GTP-binding protein YPT11 (YPT11), Saccharomyces cerevisiae

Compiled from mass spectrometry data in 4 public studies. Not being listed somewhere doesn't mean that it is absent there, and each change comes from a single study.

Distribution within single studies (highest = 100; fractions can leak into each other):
  fractions of cultured cells: ER membranes, Rtn1 immunoisolation 100, carbonate-washed membranes 30, crude membranes 15, whole 9

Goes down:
  37 °C vs 23 °C in wild type [mitochondria isolated from Saccharomyces cerevisiae YPH499 cells]: 1.7× (n=4)

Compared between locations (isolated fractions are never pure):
  Elo3-isolated ER membranes vs whole cell lysate [Saccharomyces cerevisiae cells expressing Elo3 bait grown in SCD complete medium]: 22× higher (n=3)
  Rtn1-isolated ER membranes vs whole cell lysate [Saccharomyces cerevisiae cells expressing Rtn1 bait grown in SCD complete medium]: 20× higher (n=3)

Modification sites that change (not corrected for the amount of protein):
  S159 phosphorylation (P48559): nitrogen starvation vs exponential growth, wild type [Saccharomyces cerevisiae wild-type cells grown in synthetic dextrose complete medium]: 1.6× lower (n=6)
  S79 phosphorylation (P48559): PKA inhibitor vs untreated, in exponential growth [Saccharomyces cerevisiae cells grown in SD medium]: 2.7× higher (n=3)